Atlantic salmon pituitary gland after warm (18 °C) versus control (14 °C) water

Post-smolt Atlantic salmon were held in seawater either at a control temperature (15 °C, then 14 °C) or warmed gradually to 19 °C. After some deaths at 19 °C, the warm group was lowered to 18 °C and sampled at ten weeks, so the warm fish are survivors of a near-lethal thermal challenge. The pituitary releases hormones that govern growth and the stress response, including pro-opiomelanocortin-derived ACTH and alpha-MSH. In fish it also stores melanin-concentrating hormone delivered by hypothalamic axons.

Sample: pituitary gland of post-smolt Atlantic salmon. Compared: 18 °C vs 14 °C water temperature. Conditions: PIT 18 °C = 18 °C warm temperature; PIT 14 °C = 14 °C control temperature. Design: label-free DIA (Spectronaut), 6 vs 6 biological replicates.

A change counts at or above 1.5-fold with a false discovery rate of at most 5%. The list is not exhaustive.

Of 9492 proteins tested, 8 were higher and 9 lower in “PIT 18 °C” than in “PIT 14 °C”.

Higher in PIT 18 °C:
Gene,Name,Factor,Consistent replicates,q
LOC106613072,Serpin H1-like,8.7×,6/6,0.03
LOC106609478,Pro-MCH 2-like,6.3×,6/6,0.0006
LOC100169856,Proopiomelanocortin B,6.2×,6/6,0.04
IMP3,U3 small nucleolar ribonucleoprotein protein IMP3,3.9×,6/6,7e-06
LOC106584850,DnaJ homolog subfamily A member 4-like,2.3×,6/6,0.02
FA50A,FAM50A,2×,6/6,0.03
LOC106592201,Coatomer subunit beta'-like,1.7×,6/6,0.04
LOC106572880,Tumor protein D54-like isoform X1,1.5×,6/6,0.02

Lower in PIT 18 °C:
Gene,Description,Factor,Consistent replicates,q
LOC106588196,Anion exchange protein,9.4×,2/2,0.02
LOC106568312,Membrane-associated phosphatidylinositol transfer protein 2-like,2.9×,4/4,0.02
LOC106561144,Repulsive guidance molecule A-like,2.8×,6/6,0.05
SFRS2,Serine/arginine-rich splicing factor 2 isoform X1,2.1×,6/6,0.02
LOC106573600,Cold-inducible RNA-binding protein B-like isoform X1,1.9×,6/6,0.007
THYN1,Thymocyte nuclear protein 1,1.9×,6/6,0.04
LOC106582115,Nectin-4-like,1.8×,6/6,0.02
gtf2f1,Transcription initiation factor IIF subunit alpha,1.6×,6/6,0.02
FKB10,peptidylprolyl isomerase,1.6×,6/6,0.04

A serpin H1-like collagen chaperone and the DnaJ co-chaperone A4 are higher in warm fish, in line with a protein-folding stress response. Pro-opiomelanocortin B and pro-MCH, precursors of stress- and pigmentation-related hormones, also rise several-fold. Because these peptides are concentrated in the intermediate and neural lobes, part of their change could reflect how much of those lobes each dissected gland included.